## Rattus norvegicus Beta-catenin-like protein 1 (Ctnnbl1)

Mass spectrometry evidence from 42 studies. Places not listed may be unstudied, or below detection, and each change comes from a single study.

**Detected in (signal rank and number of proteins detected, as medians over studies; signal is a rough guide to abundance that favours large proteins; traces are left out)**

INS-1 832/13 cells	#580 of 3200 (1 study)
INS-1E cells	#1200 of 10000 (1 study)
R28 cells	#780 of 4200 (1 study)
oligodendrocyte precursor cells	#830 of 3400 (1 study)
INS-1 cells	#1400 of 5000 (1 study)
spleen	#1000 of 2600 (1 study)
heart primordium	#1800 of 7200 (1 study)
primitive heart tube	#2000 of 7100 (1 study)
neurointermediate lobe of pituitary	#2200 of 7400 (2 studies, 2100 to 2300)
prostate	#1700 of 3900 (1 study)
cultured neuronal cells	#2200 of 6300 (1 study)
RCS cells	#1600 of 3400 (1 study)
NR8383 cells	#2100 of 6000 (1 study)
cardiomyocyte-neuron co-culture	#1400 of 2500 (1 study)
kidney	#2000 of 5100 (4 studies, 1700 to 3000)
liver	#2100 of 4900 (2 studies, 1600 to 2500)
thymus	#1900 of 3800 (1 study)
atrial cardiomyocytes	#2000 of 4400 (1 study)
testis	#1700 of 3000 (4 studies, 1100 to 2000)
astrocytes	#2000 of 3700 (1 study)
bone marrow mesenchymal stromal cells	#2900 of 7300 (1 study)
cortical neurons	#2400 of 4700 (1 study)
cardiomyocytes	#2500 of 4700 (2 studies, 2400 to 2600)
spinal cord	#2800 of 6200 (3 studies, 1800 to 4500)
PC12 cells	#2400 of 3900 (1 study)
cerebellum molecular layer	#2700 of 5100 (1 study)
kidney tubules	#3000 of 5900 (1 study)
hippocampus	#3500 of 8000 (3 studies, 3100 to 5300)
heart	#3200 of 6400 (3 studies, 3200 to 3500)
frontal cortex	#2900 of 4800 (1 study)
spermatids	#2700 of 4200 (1 study)
glomerulus	#3300 of 6200 (1 study)
lung	#3200 of 5100 (3 studies, 1300 to 4600)
Sertoli cells	#3000 of 4400 (1 study)

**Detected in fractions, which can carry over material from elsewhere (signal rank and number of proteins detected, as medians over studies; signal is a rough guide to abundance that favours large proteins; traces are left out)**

INS-1E cells, nucleus	#620 of 9300 (1 study)
forebrain, nucleus	#190 of 850 (1 study)
INS-1E cells, membranes	#670 of 9300 (1 study)

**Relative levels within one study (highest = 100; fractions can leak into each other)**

testis 100, spleen 89, lung 55, kidney 36, down to brain 30
testis 100, lung 46, kidney 36, skeletal muscle 21
fractions of INS-1E cells: nucleus 100, membranes 59, whole 30, cytoplasm 7

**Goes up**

3 days of differentiation vs undifferentiated myoblasts — membrane-enriched fraction of rat L6 myoblast cell line differentiated into myotubes — 1.7-fold (n=3)
7-day myotubes vs undifferentiated myoblasts — membrane-enriched fraction of rat L6 myoblast cell line differentiated into myotubes — 1.5-fold (n=3)

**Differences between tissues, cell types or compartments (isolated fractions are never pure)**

cytoplasm vs total lysate — Rattus norvegicus INS-1E cells — 5.7-fold lower (n=3)
membrane fraction vs total lysate — Rattus norvegicus INS-1E cells — 1.5-fold higher (n=3)
nucleus vs total lysate — Rattus norvegicus INS-1E cells — 3.1-fold higher (n=3)
testis vs kidney — Rattus norvegicus — 2.8-fold higher (n=4)